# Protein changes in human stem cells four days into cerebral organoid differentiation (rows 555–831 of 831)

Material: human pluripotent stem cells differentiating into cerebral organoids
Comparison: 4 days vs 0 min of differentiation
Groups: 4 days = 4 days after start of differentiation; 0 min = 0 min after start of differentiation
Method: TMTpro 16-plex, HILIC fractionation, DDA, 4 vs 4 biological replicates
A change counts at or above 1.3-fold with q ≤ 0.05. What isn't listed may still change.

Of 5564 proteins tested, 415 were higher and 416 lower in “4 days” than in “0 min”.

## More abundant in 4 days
Symbol	Accession	Description	Fold change
ZNF280D	Q6N043	Zinc finger protein 280D	1.4×
DNAJC9	Q8WXX5	DnaJ homolog subfamily C member 9	1.4×
RPRD1B	Q9NQG5	Regulation of nuclear pre-mRNA domain-containing protein 1B	1.4×
DCAF16	Q9NXF7	DDB1- and CUL4-associated factor 16	1.4×
PHF10	Q8WUB8	PHD finger protein 10	1.4×
UBE2E3	Q969T4	Ubiquitin-conjugating enzyme E2 E3	1.4×
HDGFL3	Q9Y3E1	Hepatoma-derived growth factor-related protein 3	1.4×
ARHGEF7	Q14155	Rho guanine nucleotide exchange factor 7	1.4×
CTSZ	Q9UBR2	Cathepsin Z	1.4×
FTO	Q9C0B1	Alpha-ketoglutarate-dependent dioxygenase FTO	1.4×
HMGA2	P52926	High mobility group protein HMGI-C	1.4×
ARL3	P36405	ADP-ribosylation factor-like protein 3	1.4×
PSMD10	O75832	26S proteasome non-ATPase regulatory subunit 10	1.4×
HSDL1	Q3SXM5	Inactive hydroxysteroid dehydrogenase-like protein 1	1.4×
CLASP1	Q7Z460	CLIP-associating protein 1	1.4×
APPL2	Q8NEU8	DCC-interacting protein 13-beta	1.4×
RAP1GDS1	P52306	Rap1 GTPase-GDP dissociation stimulator 1	1.4×
ZNF618	Q5T7W0	Zinc finger protein 618	1.4×
CSK	P41240	Tyrosine-protein kinase CSK	1.4×
H4C1	P62805	Histone H4	1.4×
IMPACT	Q9P2X3	Protein IMPACT	1.4×
MED28	Q9H204	Mediator of RNA polymerase II transcription subunit 28	1.4×
LZTFL1	Q9NQ48	Leucine zipper transcription factor-like protein 1	1.4×
CCDC50	Q8IVM0	Coiled-coil domain-containing protein 50	1.4×
LMNB2	Q03252	Lamin-B2	1.4×
SP3	Q02447	Transcription factor Sp3	1.4×
NOVA2	Q9UNW9	RNA-binding protein Nova-2	1.4×
NMT2	O60551	Glycylpeptide N-tetradecanoyltransferase 2	1.4×
TMX4	Q9H1E5	Thioredoxin-related transmembrane protein 4	1.4×
SMARCC2	Q8TAQ2	SWI/SNF complex subunit SMARCC2	1.4×
HSP90AB4P	Q58FF6	Putative heat shock protein HSP 90-beta 4	1.4×
PPM1A	P35813	Protein phosphatase 1A	1.4×
ALDH3A2	P51648	Aldehyde dehydrogenase family 3 member A2	1.4×
WDR73	Q6P4I2	Integrator complex assembly factor WDR73	1.4×
AASDHPPT	Q9NRN7	L-aminoadipate-semialdehyde dehydrogenase-phosphopantetheinyl transferase	1.4×
LLGL1	Q15334	Lethal(2) giant larvae protein homolog 1	1.4×
ELAVL1	Q15717	ELAV-like protein 1	1.4×
LZIC	Q8WZA0	Protein LZIC	1.4×
TUBB2B	Q9BVA1	Tubulin beta-2B chain	1.4×
ADD3	Q9UEY8	Gamma-adducin	1.4×
RNF2	Q99496	E3 ubiquitin-protein ligase RING2	1.4×
RBKS	Q9H477	Ribokinase	1.4×
PFKM	P08237	ATP-dependent 6-phosphofructokinase, muscle type	1.4×
SNX18	Q96RF0	Sorting nexin-18	1.4×
GATAD2B	Q8WXI9	Transcriptional repressor p66-beta	1.4×
CASP6	P55212	Caspase-6	1.4×
MOB1A/MOB1B	Q9H8S9	MOB kinase activator 1A	1.4×
PLCH1	Q4KWH8	1-phosphatidylinositol 4,5-bisphosphate phosphodiesterase eta-1	1.4×
MAP4K5	Q9Y4K4	Mitogen-activated protein kinase kinase kinase kinase 5	1.4×
RRM1	P23921	Ribonucleoside-diphosphate reductase large subunit	1.4×
STAG1	Q8WVM7	Cohesin subunit SA-1	1.4×
LATS1	O95835	Serine/threonine-protein kinase LATS1	1.4×
DYNC2H1	Q8NCM8	Cytoplasmic dynein 2 heavy chain 1	1.4×
AHI1	Q8N157	Jouberin	1.4×
SCCPDH	Q8NBX0	Saccharopine dehydrogenase-like oxidoreductase	1.4×
YAP1	P46937	Transcriptional coactivator YAP1	1.4×
H2BC5/H2BC15/H2BC9/…	P58876	Histone H2B type 1-D	1.4×
HMGN1	P05114	Non-histone chromosomal protein HMG-14	1.4×
GSN	P06396	Gelsolin	1.4×
RB1	P06400	Retinoblastoma-associated protein	1.4×
FAM120B	Q96EK7	Constitutive coactivator of peroxisome proliferator-activated receptor gamma	1.4×
EPC1	Q9H2F5	Enhancer of polycomb homolog 1	1.4×
MPST	P25325	3-mercaptopyruvate sulfurtransferase	1.4×
PLXNB2	O15031	Plexin-B2	1.4×
PIAS1	O75925	E3 SUMO-protein ligase PIAS1	1.3×
MAPKAPK2	P49137	MAP kinase-activated protein kinase 2	1.3×
ALG9	Q9H6U8	Alpha-1,2-mannosyltransferase ALG9	1.3×
SUGP2	Q8IX01	SURP and G-patch domain-containing protein 2	1.3×
NCOR1	O75376	Nuclear receptor corepressor 1	1.3×
MAPK14	Q16539	Mitogen-activated protein kinase 14	1.3×
FOXK2	Q01167	Forkhead box protein K2	1.3×
APMAP	Q9HDC9	Adipocyte plasma membrane-associated protein	1.3×
IPO9	Q96P70	Importin-9	1.3×
PMVK	Q15126	Phosphomevalonate kinase	1.3×
CEP41	Q9BYV8	Centrosomal protein of 41 kDa	1.3×
NTHL1	P78549	Endonuclease III-like protein 1	1.3×
MED30	Q96HR3	Mediator of RNA polymerase II transcription subunit 30	1.3×
DCTPP1	Q9H773	dCTP pyrophosphatase 1	1.3×
ZFYVE9	O95405	Zinc finger FYVE domain-containing protein 9	1.3×
GNAS	P63092	Guanine nucleotide-binding protein G(s) subunit alpha isoforms short	1.3×
POU2F1	P14859	POU domain, class 2, transcription factor 1	1.3×
ZNF512	Q96ME7	Zinc finger protein 512	1.3×
TLE3	Q04726	Transducin-like enhancer protein 3	1.3×
LAMA1	P25391	Laminin subunit alpha-1	1.3×
DCK	P27707	Deoxycytidine kinase	1.3×
AP1M1	Q9BXS5	AP-1 complex subunit mu-1	1.3×
SEPTIN2	Q15019	Septin-2	1.3×
PIF1	Q9H611	ATP-dependent DNA helicase PIF1	1.3×
PAFAH1B1	P43034	Platelet-activating factor acetylhydrolase IB subunit beta	1.3×
PIH1D1	Q9NWS0	PIH1 domain-containing protein 1	1.3×
PKN2	Q16513	Serine/threonine-protein kinase N2	1.3×
TBC1D5	Q92609	TBC1 domain family member 5	1.3×
RCN2	Q14257	Reticulocalbin-2	1.3×
CNPY4	Q8N129	Protein canopy homolog 4	1.3×
CDS2	O95674	Phosphatidate cytidylyltransferase 2	1.3×
UBA2	Q9UBT2	SUMO-activating enzyme subunit 2	1.3×
FAM76B	Q5HYJ3	Protein FAM76B	1.3×
CRYZL1	O95825	Quinone oxidoreductase-like protein 1	1.3×
GDI1	P31150	Rab GDP dissociation inhibitor alpha	1.3×
ARHGAP5	Q13017	Rho GTPase-activating protein 5	1.3×
MPDZ	O75970	Multiple PDZ domain protein	1.3×
ARGLU1	Q9NWB6	Arginine and glutamate-rich protein 1	1.3×
PNPLA6	Q8IY17	Patatin-like phospholipase domain-containing protein 6	1.3×
MXRA7	P84157	Matrix-remodeling-associated protein 7	1.3×
SRC	P12931	Proto-oncogene tyrosine-protein kinase Src	1.3×
SLMAP	Q14BN4	Sarcolemmal membrane-associated protein	1.3×
PBK	Q96KB5	Lymphokine-activated killer T-cell-originated protein kinase	1.3×
WNK3	Q9BYP7	Serine/threonine-protein kinase WNK3	1.3×
USP24	Q9UPU5	Ubiquitin carboxyl-terminal hydrolase 24	1.3×
ACTR10	Q9NZ32	Actin-related protein 10	1.3×
OARD1	Q9Y530	ADP-ribose glycohydrolase OARD1	1.3×
OTULIN	Q96BN8	Ubiquitin thioesterase otulin	1.3×
KDM8	Q8N371	Bifunctional peptidase and arginyl-hydroxylase JMJD5	1.3×
MAGED2	Q9UNF1	Melanoma-associated antigen D2	1.3×
AGPAT1	Q99943	1-acyl-sn-glycerol-3-phosphate acyltransferase alpha	1.3×
MED17	Q9NVC6	Mediator of RNA polymerase II transcription subunit 17	1.3×
RABL6	Q3YEC7	Rab-like protein 6	1.3×
CRKL	P46109	Crk-like protein	1.3×
DCP1A	Q9NPI6	mRNA-decapping enzyme 1A	1.3×
SRGAP2/SRGAP2B	O75044	SLIT-ROBO Rho GTPase-activating protein 2	1.3×
CNPY3	Q9BT09	Protein canopy homolog 3	1.3×
ERH	P84090	Enhancer of rudimentary homolog	1.3×
ACYP1	P07311	Acylphosphatase-1	1.3×
NT5C2	P49902	Cytosolic purine 5'-nucleotidase	1.3×
NUMA1	Q14980	Nuclear mitotic apparatus protein 1	1.3×
PAAF1	Q9BRP4	Proteasomal ATPase-associated factor 1	1.3×
FMR1	Q06787	Fragile X messenger ribonucleoprotein 1	1.3×
LRRC57	Q8N9N7	Leucine-rich repeat-containing protein 57	1.3×
PANK4	Q9NVE7	4'-phosphopantetheine phosphatase	1.3×
PPM1F	P49593	Protein phosphatase 1F	1.3×
CNP	P09543	2',3'-cyclic-nucleotide 3'-phosphodiesterase	1.3×
DCTN3	O75935	Dynactin subunit 3	1.3×
CBX5	P45973	Chromobox protein homolog 5	1.3×
CGGBP1	Q9UFW8	CGG triplet repeat-binding protein 1	1.3×
RP2	O75695	Protein XRP2	1.3×
ITGAV	P06756	Integrin alpha-V	1.3×
UBLCP1	Q8WVY7	Ubiquitin-like domain-containing CTD phosphatase 1	1.3×
PRMT6	Q96LA8	Protein arginine N-methyltransferase 6	1.3×

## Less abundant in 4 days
Gene name	Accession	Protein name	Fold change
HSD17B12	Q53GQ0	Very-long-chain 3-oxoacyl-CoA reductase	1.4×
MTCL1	Q9Y4B5	Microtubule cross-linking factor 1	1.4×
SFRP1	Q8N474	Secreted frizzled-related protein 1	1.4×
THBS1	P07996	Thrombospondin-1	1.4×
ACOT13	Q9NPJ3	Acyl-coenzyme A thioesterase 13	1.4×
DDX21	Q9NR30	Nucleolar RNA helicase 2	1.4×
TSPO	P30536	Translocator protein	1.4×
TRAPPC6A	O75865	Trafficking protein particle complex subunit 6A	1.4×
LEMD3	Q9Y2U8	Inner nuclear membrane protein Man1	1.4×
CBR1	P16152	Carbonyl reductase [NADPH] 1	1.4×
MGAT1	P26572	Alpha-1,3-mannosyl-glycoprotein 2-beta-N-acetylglucosaminyltransferase	1.4×
BAIAP2L1	Q9UHR4	BAR/IMD domain-containing adapter protein 2-like 1	1.4×
TTYH3	Q9C0H2	Protein tweety homolog 3	1.4×
HSPE1	P61604	10 kDa heat shock protein, mitochondrial	1.4×
ARMCX2	Q7L311	Armadillo repeat-containing X-linked protein 2	1.4×
CDC123	O75794	Translation initiation factor eIF2 assembly protein	1.4×
RAB7A	P51149	Ras-related protein Rab-7a	1.4×
VDAC1	P21796	Non-selective voltage-gated ion channel VDAC1	1.4×
PEAK1	Q9H792	Inactive tyrosine-protein kinase PEAK1	1.4×
FAR1	Q8WVX9	Fatty acyl-CoA reductase 1	1.4×
IQGAP1	P46940	Ras GTPase-activating-like protein IQGAP1	1.4×
APRT	P07741	Adenine phosphoribosyltransferase	1.4×
TIMM10	P62072	Mitochondrial import inner membrane translocase subunit Tim10	1.4×
ZWINT	O95229	Outer kinetochore KNL1 complex subunit ZWINT	1.4×
DBI	P07108	Acyl-CoA-binding protein	1.4×
MID1IP1	Q9NPA3	Mid1-interacting protein 1	1.4×
SPRYD4	Q8WW59	SPRY domain-containing protein 4	1.4×
NUFIP2	Q7Z417	FMR1-interacting protein NUFIP2	1.4×
HOOK1	Q9UJC3	Protein Hook homolog 1	1.4×
ATP6V1C1	P21283	V-type proton ATPase subunit C 1	1.4×
SLC16A1	P53985	Monocarboxylate transporter 1	1.4×
CDCA7L	Q96GN5	Cell division cycle-associated 7-like protein	1.4×
TRIP10	Q15642	Cdc42-interacting protein 4	1.4×
RRS1	Q15050	Ribosome biogenesis regulatory protein homolog	1.4×
MDH2	P40926	Malate dehydrogenase, mitochondrial	1.4×
EFHD2	Q96C19	EF-hand domain-containing protein D2	1.4×
ETFB	P38117	Electron transfer flavoprotein subunit beta	1.4×
STK10	O94804	Serine/threonine-protein kinase 10	1.4×
CAPN1	P07384	Calpain-1 catalytic subunit	1.4×
POMP	Q9Y244	Proteasome maturation protein	1.4×
AURKA	O14965	Aurora kinase A	1.4×
RAB13	P51153	Ras-related protein Rab-13	1.4×
RTN4IP1	Q8WWV3	NAD(P)H oxidoreductase RTN4IP1, mitochondrial	1.4×
CLCN7	P51798	H(+)/Cl(-) exchange transporter 7	1.4×
CKB	P12277	Creatine kinase B-type	1.4×
CCNA2	P20248	Cyclin-A2	1.4×
PGRMC1	O00264	Membrane-associated progesterone receptor component 1	1.4×
RSL24D1	Q9UHA3	Probable ribosome biogenesis protein RLP24	1.4×
NUDT9	Q9BW91	ADP-ribose pyrophosphatase, mitochondrial	1.4×
HK1	P19367	Hexokinase-1	1.4×
RRAS2	P62070	Ras-related protein R-Ras2	1.4×
RNF5	Q99942	E3 ubiquitin-protein ligase RNF5	1.4×
RSL1D1	O76021	Ribosomal L1 domain-containing protein 1	1.4×
RABAC1	Q9UI14	Prenylated Rab acceptor protein 1	1.4×
UGT3A2	Q3SY77	UDP-glucuronosyltransferase 3A2	1.4×
CDC20	Q12834	Cell division cycle protein 20 homolog	1.4×
BCAM	P50895	Basal cell adhesion molecule	1.4×
RBM47	A0AV96	RNA-binding protein 47	1.4×
GRSF1	Q12849	G-rich sequence factor 1	1.4×
DLGAP5	Q15398	Disks large-associated protein 5	1.4×
TALDO1	P37837	Transaldolase	1.4×
TOP2A	P11388	DNA topoisomerase 2-alpha	1.3×
SLIRP	Q9GZT3	SRA stem-loop-interacting RNA-binding protein, mitochondrial	1.3×
SLC25A4	P12235	ADP/ATP translocase 1	1.3×
DDX55	Q8NHQ9	ATP-dependent RNA helicase DDX55	1.3×
TTK	P33981	Dual specificity protein kinase TTK	1.3×
MRPS18A	Q9NVS2	Large ribosomal subunit protein mL66	1.3×
LRPPRC	P42704	Leucine-rich PPR motif-containing protein, mitochondrial	1.3×
NPC2	P61916	NPC intracellular cholesterol transporter 2	1.3×
PCYT2	Q99447	Ethanolamine-phosphate cytidylyltransferase	1.3×
RPUSD4	Q96CM3	Pseudouridylate synthase RPUSD4, mitochondrial	1.3×
CBL	P22681	E3 ubiquitin-protein ligase CBL	1.3×
PDXDC1	Q6P996	Pyridoxal-dependent decarboxylase domain-containing protein 1	1.3×
MRPL51	Q4U2R6	Large ribosomal subunit protein mL51	1.3×
NDUFA8	P51970	NADH dehydrogenase [ubiquinone] 1 alpha subcomplex subunit 8	1.3×
SOAT1	P35610	Sterol O-acyltransferase 1	1.3×
AKAP1	Q92667	A-kinase anchor protein 1, mitochondrial	1.3×
IMPDH2	P12268	Inosine-5'-monophosphate dehydrogenase 2	1.3×
FNBP1L	Q5T0N5	Formin-binding protein 1-like	1.3×
CAMKV	Q8NCB2	CaM kinase-like vesicle-associated protein	1.3×
EDIL3	O43854	EGF-like repeat and discoidin I-like domain-containing protein 3	1.3×
ALDOA	P04075	Fructose-bisphosphate aldolase A	1.3×
TIMM13	Q9Y5L4	Mitochondrial import inner membrane translocase subunit Tim13	1.3×
ITGA6	P23229	Integrin alpha-6	1.3×
FAM210A	Q96ND0	Protein FAM210A	1.3×
SLC7A5	Q01650	Large neutral amino acids transporter small subunit 1	1.3×
DHFR	P00374	Dihydrofolate reductase	1.3×
TACC3	Q9Y6A5	Transforming acidic coiled-coil-containing protein 3	1.3×
DNASE2	O00115	Deoxyribonuclease-2-alpha	1.3×
GTF2E1	P29083	General transcription factor IIE subunit 1	1.3×
ATP6V0D1	P61421	V-type proton ATPase subunit d 1	1.3×
DNPEP	Q9ULA0	Aspartyl aminopeptidase	1.3×
CARMIL1	Q5VZK9	F-actin-uncapping protein LRRC16A	1.3×
RDH11	Q8TC12	Retinol dehydrogenase 11	1.3×
SLC25A1	P53007	Tricarboxylate transport protein, mitochondrial	1.3×
PLK1	P53350	Serine/threonine-protein kinase PLK1	1.3×
HACL1	Q9UJ83	2-hydroxyacyl-CoA lyase 1	1.3×
JUP	P14923	Junction plakoglobin	1.3×
LRRN1	Q6UXK5	Leucine-rich repeat neuronal protein 1	1.3×
CC2D1A	Q6P1N0	Coiled-coil and C2 domain-containing protein 1A	1.3×
PSME2	Q9UL46	Proteasome activator complex subunit 2	1.3×
NOP16	Q9Y3C1	Nucleolar protein 16	1.3×
TIMMDC1	Q9NPL8	Complex I assembly factor TIMMDC1, mitochondrial	1.3×
PRCP	P42785	Lysosomal Pro-X carboxypeptidase	1.3×
HADHB	P55084	Trifunctional enzyme subunit beta, mitochondrial	1.3×
TKT	P29401	Transketolase	1.3×
MED31	Q9Y3C7	Mediator of RNA polymerase II transcription subunit 31	1.3×
ATP6V0A2	Q9Y487	V-type proton ATPase 116 kDa subunit a 2	1.3×
TSTD1	Q8NFU3	Thiosulfate:glutathione sulfurtransferase	1.3×
TRIM24	O15164	Transcription intermediary factor 1-alpha	1.3×
RIF1	Q5UIP0	Telomere-associated protein RIF1	1.3×
GPATCH4	Q5T3I0	G patch domain-containing protein 4	1.3×
HSD17B7	P56937	3-keto-steroid reductase/17-beta-hydroxysteroid dehydrogenase 7	1.3×
SWAP70	Q9UH65	Switch-associated protein 70	1.3×
TM9SF2	Q99805	Transmembrane 9 superfamily member 2	1.3×
GMDS	O60547	GDP-mannose 4,6 dehydratase	1.3×
TXN	P10599	Thioredoxin	1.3×
MRPS23	Q9Y3D9	Small ribosomal subunit protein mS23	1.3×
LPCAT1	Q8NF37	Lysophosphatidylcholine acyltransferase 1	1.3×
RRBP1	Q9P2E9	Ribosome-binding protein 1	1.3×
AAMP	Q13685	Angio-associated migratory cell protein	1.3×
UCKL1	Q9NWZ5	Uridine-cytidine kinase-like 1	1.3×
FKBP11	Q9NYL4	Peptidyl-prolyl cis-trans isomerase FKBP11	1.3×
MAN2A1	Q16706	Alpha-mannosidase 2	1.3×
USP28	Q96RU2	Ubiquitin carboxyl-terminal hydrolase 28	1.3×
EMD	P50402	Emerin	1.3×
CGN	Q9P2M7	Cingulin	1.3×
HADHA	P40939	Trifunctional enzyme subunit alpha, mitochondrial	1.3×
TBRG4	Q969Z0	FAST kinase domain-containing protein 4	1.3×
DSP	P15924	Desmoplakin	1.3×
CDCA2	Q69YH5	Cell division cycle-associated protein 2	1.3×
GSTP1	P09211	Glutathione S-transferase P	1.3×
SYPL1	Q16563	Synaptophysin-like protein 1	1.3×
NOC2L	Q9Y3T9	Nucleolar complex protein 2 homolog	1.3×
MRS2	Q9HD23	Magnesium transporter MRS2 homolog, mitochondrial	1.3×
ALDOC	P09972	Fructose-bisphosphate aldolase C	1.3×
RRAGC	Q9HB90	Ras-related GTP-binding protein C	1.3×
TM9SF3	Q9HD45	Transmembrane 9 superfamily member 3	1.3×
RPL24	P83731	Large ribosomal subunit protein eL24	1.3×